Soluble proteome of wild-type Mycobacterium smegmatis mc2155 grown in 7H9 broth [1-200 of 1607]

Wild-type Mycobacterium smegmatis mc2155, a fast-growing, non-pathogenic relative of M. tuberculosis, was grown in Middlebrook 7H9 broth to an A600 of 0.8. Cells were lysed with lysozyme, bead-beating and sonication, and the cleared lysate was analysed as the soluble protein fraction. Proteins were ranked by the number of spectra matched to them.

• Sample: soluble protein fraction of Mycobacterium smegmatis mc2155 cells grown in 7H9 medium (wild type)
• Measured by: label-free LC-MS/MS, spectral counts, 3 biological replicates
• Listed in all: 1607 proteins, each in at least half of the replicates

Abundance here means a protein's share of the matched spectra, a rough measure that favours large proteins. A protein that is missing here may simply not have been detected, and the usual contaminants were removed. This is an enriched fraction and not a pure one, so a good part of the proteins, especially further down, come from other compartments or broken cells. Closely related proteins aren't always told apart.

1. MSMEI_4637 – Fatty acid synthase [I7GCU8]  1.6%
2. tuf – Elongation factor Tu [A0QS98]  1.4%
3. MSMEG_1654 – Isocitrate dehydrogenase [A0QSZ3]  0.87%
4. acnA – Aconitate hydratase A [A0QX20]  0.84%
5. accA3 – Biotin-dependent acyl-coenzyme A carboxylase alpha3 subunit [I7G6G9]  0.71%
6. pnp – Polyribonucleotide nucleotidyltransferase [A0QVQ5]  0.7%
7. aceE – Pyruvate dehydrogenase E1 component [A0R0B0]  0.65%
8. tkt – Transketolase [A0QWY0]  0.61%
9. nrdE1 – Ribonucleoside-diphosphate reductase subunit alpha 1 [P0CG99]  0.58%
10. MSMEG_5720 – 3-hydroxyacyl-CoA dehydrogenase [A0R465]  0.56%
11. ahcY – Adenosylhomocysteinase [A4ZHR8]  0.56%
12. rpoC – DNA-directed RNA polymerase subunit beta' [A0QS66]  0.56%
13. fadE5 – Broad-specificity linear acyl-CoA dehydrogenase FadE5 [Q3L887]  0.54%
14. groEL2 – Chaperonin GroEL 2 [A0QQU5]  0.52%
15. mps1 – Non-ribosomal peptide synthetase [Q3L892]  0.51%
16. rpsA – Small ribosomal subunit protein bS1 [A0QYY6]  0.5%
17. ilvC – Ketol-acid reductoisomerase (NADP(+)) [A0QUX8]  0.5%
18. tsf – Elongation factor Ts [A0QVB9]  0.5%
19. dnaK – Chaperone protein DnaK [A0QQC8]  0.48%
20. rpoB – DNA-directed RNA polymerase subunit beta [P60281]  0.45%
21. mps2 – Linear gramicidin synthetase subunit D [Q3L891]  0.45%
22. MSMEI_4573 – Aminopeptidase N [I7FI17]  0.44%
23. metK – S-adenosylmethionine synthase [A0QWT3]  0.44%
24. kgd – Multifunctional 2-oxoglutarate metabolism enzyme [A0R2B1]  0.43%
25. sucC – Succinate--CoA ligase [ADP-forming] subunit beta [A0R3M4]  0.43%
26. MSMEG_6459 – Ferredoxin-dependent glutamate synthase 1 [A0R684]  0.42%
27. MSMEG_1813 – Propionyl-CoA carboxylase beta chain [A0QTE7]  0.41%
28. MSMEI_0227 – PgPepO oligopeptidase Metallo peptidase MEROPS family M13 [I7FCS2]  0.39%
29. MSMEG_4920 – Probable acetyl-CoA acetyltransferase [A0R1Y7]  0.39%
30. fadD32 – Long-chain-fatty-acid--AMP ligase FadD32 [A0R618]  0.39%
31. glcB – Malate synthase G [I7FMS9]  0.37%
32. leuS – Leucine--tRNA ligase [A0R7H5]  0.37%
33. sucD – Succinate--CoA ligase [A0R3M3]  0.37%
34. metH – Methionine synthase [A0QZX6]  0.37%
35. gltA – Citrate synthase [A0R417]  0.37%
36. groEL1 – Chaperonin GroEL 1 [A0QSS4]  0.36%
37. kasA – 3-oxoacyl-(Acyl-carrier-protein) synthase 1 KasA [I7FPP0]  0.35%
38. ino1 – Inositol-3-phosphate synthase [A0R7G6]  0.35%
39. MSMEG_6391 – Propionyl-CoA carboxylase beta chain [A0R616]  0.34%
40. fumC – Fumarate hydratase class II [A0R2U8]  0.34%
41. MSMEG_4891 – Alkyl hydroperoxide reductase C [A0R1V9]  0.33%
42. MSMEG_5273 – Beta-ketoadipyl CoA thiolase [A0R2Y1]  0.33%
43. valS – Valine--tRNA ligase [I7G5N8]  0.33%
44. gapA – Glyceraldehyde-3-phosphate dehydrogenase [A0QWW2]  0.33%
45. MSMEG_0913 – Methoxy mycolic acid synthase 1 [A0QQX8]  0.32%
46. MSMEG_4329 – Propionyl-CoA carboxylase beta chain [A0R0B6]  0.31%
47. pks13 – Polyketide synthase PKS13 [I7FMV0]  0.31%
48. carB – Carbamoyl phosphate synthase large chain [A0QWS5]  0.31%
49. glnA – Glutamine synthetase [A0R079]  0.3%
50. pgi – Glucose-6-phosphate isomerase [A0R3N9]  0.3%
51. rpoA – DNA-directed RNA polymerase subunit alpha [A0QSL8]  0.3%
52. pckG – Phosphoenolpyruvate carboxykinase [GTP] [A0QP32]  0.3%
53. clpC1 – ATP-dependent Clp protease ATP-binding subunit ClpC1 [A0R574]  0.3%
54. argG – Argininosuccinate synthase [A0QYS6]  0.3%
55. lpdA – Dihydrolipoyl dehydrogenase [A0QQW8]  0.29%
56. lat – L-lysine-epsilon aminotransferase [I7FH82]  0.29%
57. alaS – Alanine--tRNA ligase [A0QWQ4]  0.29%
58. serA – D-3-phosphoglycerate dehydrogenase [I7FJ29]  0.29%
59. MSMEG_3507 – Fructose-bisphosphate aldolase class 1 [A0QY23]  0.28%
60. tal – Transaldolase [A0QWX9]  0.28%
61. typA – Large ribosomal subunit assembly factor BipA [I7G6X1]  0.28%
62. glyA – Serine hydroxymethyltransferase [A0R2V7]  0.28%
63. ettA – Energy-dependent translational throttle protein EttA [I7FI28]  0.28%
64. pks – Polyketide synthase [Q3L885]  0.27%
65. guaB – Inosine-5'-monophosphate dehydrogenase [I7G4D6]  0.27%
66. gyrA – DNA gyrase subunit A [P48354]  0.27%
67. MSMEG_5435 – Putative ligase MSMEG_5435/MSMEI_5285 [A0R3D6]  0.26%
68. argS – Arginine--tRNA ligase [Q9X5M0]  0.26%
69. groES – Co-chaperonin GroES [A0QSS3]  0.26%
70. pgk – Phosphoglycerate kinase [A0QWW3]  0.26%
71. clpB – Chaperone protein ClpB [I7G296]  0.26%
72. atpA – ATP synthase subunit alpha [A0R202]  0.26%
73. leuA – 2-isopropylmalate synthase [I7GGA0]  0.26%
74. proS – Proline--tRNA ligase [A0QVM0]  0.25%
75. gcvP – Glycine dehydrogenase (decarboxylating) [A0QYF7]  0.25%
76. sucB – Dihydrolipoamide acetyltransferase component of pyruvate dehydrogenase complex [I7GD73]  0.25%
77. MSMEI_0209 – Short-chain dehydrogenase/reductase SDR [I7F4Z3]  0.25%
78. purB – Adenylosuccinate lyase [A0R4I6]  0.24%
79. MSMEG_5789 – Putative thiosulfate sulfurtransferase [A0R4C9]  0.24%
80. aroG – Phospho-2-dehydro-3-deoxyheptonate aldolase AroG [A0R033]  0.23%
81. MSMEG_5270 – Cystathionine beta-synthase [A0R2X8]  0.23%
82. lysS – Lysine--tRNA ligase [A0R577]  0.23%
83. katG1 – Catalase-peroxidase 1 [A0R609]  0.23%
84. tig – Trigger factor [A0R199]  0.22%
85. adhc1 – NADP-dependent alcohol dehydrogenase C 1 [P0CH36]  0.22%
86. glyS – Glycine--tRNA ligase [A0R0R9]  0.22%
87. gnd – 6-phosphogluconate dehydrogenase, decarboxylating [A0QYE7]  0.22%
88. ileS – Isoleucine--tRNA ligase [A0QX46]  0.22%
89. dapD – 2,3,4,5-tetrahydropyridine-2,6-dicarboxylate N-succinyltransferase [A0R2G5]  0.22%
90. rpsB – Small ribosomal subunit protein uS2 [A0QVB8]  0.22%
91. MSMEI_5062 – Acyl-[acyl-carrier-protein] dehydrogenase MbtN [I7GDP0]  0.22%
92. A0R678 – [NADP+] succinate-semialdehyde dehydrogenase  0.21%
93. fgd – F420-dependent glucose-6-phosphate dehydrogenase [A0QQJ4]  0.21%
94. etfA – Electron transfer flavoprotein alpha-subunit [I7FZT6]  0.21%
95. gltX – Glutamate--tRNA ligase [A0QUY7]  0.21%
96. des – Acyl-acyl-carrier protein desaturase DesA1 [I7FL78]  0.21%
97. pcd – aldehyde dehydrogenase (NAD(+)) [I7G4T8]  0.21%
98. thrS – Threonine--tRNA ligase [A0QWG2]  0.21%
99. MSMEG_0702 – Monooxygenase [A0QQC1]  0.21%
100. thrC – Threonine synthase [A0R220]  0.2%
101. aspS – Aspartate--tRNA(Asp/Asn) ligase [A0QWN3]  0.2%
102. atpD – ATP synthase subunit beta [A0R200]  0.2%
103. MSMEG_4915 – glycogen phosphorylase [A0R1Y2]  0.2%
104. desA2 – Acyl-acyl-carrier protein desaturase DesA2 [I7GF12]  0.2%
105. aroC – Chorismate synthase [A0QWQ9]  0.2%
106. metG – Methionine--tRNA ligase [I7FSA8]  0.2%
107. gatB – Aspartyl/glutamyl-tRNA(Asn/Gln) amidotransferase subunit B [A0QUX1]  0.2%
108. cobN – Cobaltochelatase, CobN subunit [A0QZ17]  0.2%
109. prs – Ribose-phosphate pyrophosphokinase [I7FK71]  0.2%
110. MSMEG_4535 – Trehalase [A0R0W9]  0.2%
111. MSMEG_2450 – Adenosylmethionine--8-amino-7-oxononanoate transaminase [A0QV52]  0.2%
112. eno – Enolase [A0R3B8]  0.2%
113. purL – Phosphoribosylformylglycinamidine synthase subunit PurL [I7GEW9]  0.2%
114. ilvB – Acetolactate synthase [I7FZV4]  0.19%
115. dnaN – Beta sliding clamp [A0QND6]  0.19%
116. MSMEG_5721 – Acetyl-CoA acetyltransferase [A0R466]  0.19%
117. sdhA – Succinate dehydrogenase flavoprotein subunit [I7FYK4]  0.19%
118. MSMEI_1625 – Betaine-aldehyde dehydrogenase [I7FYK1]  0.19%
119. MSMEG_5199 – Acyl-CoA dehydrogenase [A0R2Q7]  0.19%
120. trxB – Thioredoxin reductase [I7FW12]  0.19%
121. ppc – Phosphoenolpyruvate carboxylase [A0QWX4]  0.18%
122. MSMEG_4646 – Pyruvate synthase [A0R171]  0.18%
123. metE – 5-methyltetrahydropteroyltriglutamate--homocysteine methyltransferase [A0R6Q9]  0.18%
124. MSMEG_4474 – acyl-CoA oxidase [A0R0Q9]  0.18%
125. purH – Bifunctional purine biosynthesis protein PurH [I7GFE4]  0.18%
126. MSMEI_6230 – Esterase [I7GFQ8]  0.18%
127. purA – Adenylosuccinate synthetase [A0QQH7]  0.18%
128. ask – Aspartokinase [I7GFK4]  0.18%
129. inhA – Enoyl-[acyl-carrier-protein] reductase [NADH] [P42829]  0.18%
130. sodA – Superoxide dismutase [Mn] [A0R652]  0.18%
131. guaB1 – GMP reductase [A0QYE8]  0.18%
132. MSMEI_3044 – FeS assembly protein SufD [I7FLB0]  0.17%
133. A0R090 – Acyl-CoA synthase  0.17%
134. pheT – Phenylalanine--tRNA ligase beta subunit [I7G3K9]  0.17%
135. MSMEG_0102 – Acyl-CoA dehydrogenase [A0QNN0]  0.17%
136. pyrG – CTP synthase [A0QYQ7]  0.17%
137. MSMEG_6410 – Putative Rieske 2Fe-2S iron-sulfur protein MSMEG_6410/MSMEI_6242 [A0R635]  0.17%
138. etfB – Electron transfer flavoprotein subunit beta [I7G6A9]  0.17%
139. leuB – 3-isopropylmalate dehydrogenase [I7G821]  0.17%
140. MSMEG_1809 – Sulfurtransferase [A0QTE3]  0.17%
141. mmsA – methylmalonate-semialdehyde dehydrogenase (CoA acylating) [I7F8Q0]  0.17%
142. fabG4 – 3-oxoacyl-acyl-carrier protein reductase FabG4 [I7G1P3]  0.17%
143. gpmA – 2,3-bisphosphoglycerate-dependent phosphoglycerate mutase [A0QR00]  0.17%
144. MSMEG_4328 – 3-oxoacyl-[acyl-carrier-protein] synthase 2 [A0R0B5]  0.17%
145. MSMEI_5108 – NAD(P)H nitroreductase acg [I7G751]  0.17%
146. MSMEG_5839 – Protease 2 [A0R4H9]  0.17%
147. dapB – 4-hydroxy-tetrahydrodipicolinate reductase [A0QVR3]  0.17%
148. glpX – Fructose-1,6-bisphosphatase [I7FJN7]  0.16%
149. mfd – Transcription-repair-coupling factor [A0R3C5]  0.16%
150. MSMEG_6458 – Glutamate synthase, small subunit [A0R683]  0.16%
151. mpa – Proteasome-associated ATPase [A0QZ54]  0.16%
152. MSMEG_6142 – UDP-glucose 4-epimerase [A0R5C5]  0.16%
153. sufB – FeS assembly protein SufB [A0QWZ9]  0.16%
154. hutH – Histidine ammonia-lyase [A0QRN7]  0.16%
155. cysS – Cysteine--tRNA ligase [A0R558]  0.16%
156. hutU – Urocanate hydratase [A0QRN3]  0.16%
157. MSMEG_4270 – Adenosine kinase [A0R059]  0.16%
158. MSMEI_5255 – AMP-dependent synthetase and ligase [I7FS83]  0.16%
159. ilvE – Branched-chain-amino-acid aminotransferase [A0R066]  0.16%
160. MSMEI_4414 – assimilatory sulfite reductase (ferredoxin) [I7FQ98]  0.16%
161. pyrE – Orotate phosphoribosyltransferase [I7GB03]  0.16%
162. MSMEG_3159 – Probable methylmalonyl-CoA mutase large subunit [A0QX36]  0.16%
163. MSMEG_1543 – Probable aldehyde dehydrogenase [A0QSN7]  0.16%
164. hisS – Histidine--tRNA ligase [A0QWK7]  0.16%
165. dps – DNA protection during starvation protein [A0R692]  0.16%
166. MSMEI_4909 – Glycolate oxidase FAD-linked subunit [I7FRG0]  0.16%
167. ald – Alanine dehydrogenase [A0QVQ8]  0.16%
168. ppk – Polyphosphate kinase [A0QUZ3]  0.16%
169. MSMEG_5639 – Enoyl-CoA hydratase [A0R3Y5]  0.15%
170. MSMEI_0363 – Nuclease [I7G300]  0.15%
171. tpiA – Triosephosphate isomerase [A0QWW4]  0.15%
172. nrdF2 – Ribonucleoside-diphosphate reductase subunit beta [I7FIW0]  0.15%
173. MSMEI_6564 – Oxidoreductase, aldo/keto reductase family [I7FNY1]  0.15%
174. MSMEG_1603 – Uncharacterized oxidoreductase MSMEG_1603/MSMEI_1564 [A0QSU4]  0.15%
175. guaA – GMP synthase [glutamine-hydrolyzing] [A0QSV0]  0.15%
176. MSMEI_2765 – RNA binding protein, contains S1 domain (Putative transcriptional accessory protein, RNA binding) [I7G9M1]  0.15%
177. topA – DNA topoisomerase 1 [A0R5D9]  0.15%
178. acsA – Acetyl-coenzyme A synthetase [A0R5G1]  0.15%
179. MSMEI_5386 – Succinate semialdehyde dehydrogenase [I7G7Z8]  0.15%
180. mutA – Methylmalonyl-CoA mutase small subunit [A0QX35]  0.15%
181. MSMEG_5211 – Aminotransferase class-III [A0R2R8]  0.15%
182. gatA – Glutamyl-tRNA(Gln) amidotransferase subunit A [I7FB57]  0.15%
183. MSMEG_0899 – Prolyl oligopeptidase family protein [A0QQW4]  0.15%
184. mabA – 3-oxoacyl-[acyl-carrier-protein] reductase MabA [P71534]  0.15%
185. MSMEI_1641 – Flavin-containing monooxygenase FMO [I7FGZ2]  0.14%
186. glf – UDP-galactopyranose mutase [I7GAR6]  0.14%
187. ribAB – Riboflavin biosynthesis protein RibBA [I7GAE8]  0.14%
188. mtrA – DNA-binding response regulator MtrA [A0QTK2]  0.14%
189. atpG – ATP synthase gamma chain [A0R201]  0.14%
190. prfB – Peptide chain release factor 2 [A0QU58]  0.14%
191. pat – Aromatic amino acid aminotransferase [A0R5X8]  0.14%
192. MSMEI_1381 – FAD-dependent pyridine nucleotide-disulfide oxidoreductase [I7G5J6]  0.14%
193. MSMEI_3535 – Luciferase-like oxidoreductase [I7FMR4]  0.13%
194. MSMEI_6425 – Luciferase-like oxidoreductase [I7GFZ2]  0.13%
195. gyrB – DNA gyrase subunit B [A0QNE0]  0.13%
196. purC – Phosphoribosylaminoimidazole-succinocarboxamide synthase [A0R4I0]  0.13%
197. MSMEG_2408 – Aldo-keto reductase MSMEG_2408/MSMEI_2347 [A0QV10]  0.13%
198. chdC – Coproheme decarboxylase [A0QW25]  0.13%
199. MSMEG_6286 – Putative aminotransferase MSMEG_6286/MSMEI_6121 [A0R5R7]  0.13%
200. trpE – Anthranilate synthase component 1 [A0QX93]  0.13%

The top of the list is dominated by central metabolism and translation: fatty acid synthase, elongation factors Tu and Ts, TCA-cycle enzymes (aconitase, isocitrate dehydrogenase, citrate synthase, succinyl-CoA ligase) and chaperones. Enzymes of mycolic acid synthesis (KasA, FadD32, Pks13) and the large peptide synthetases Mps1 and Mps2, which make the glycopeptidolipids of the M. smegmatis envelope, also rank high. Spectral counts favour large proteins, so big multidomain enzymes rank higher than their molar abundance alone would place them.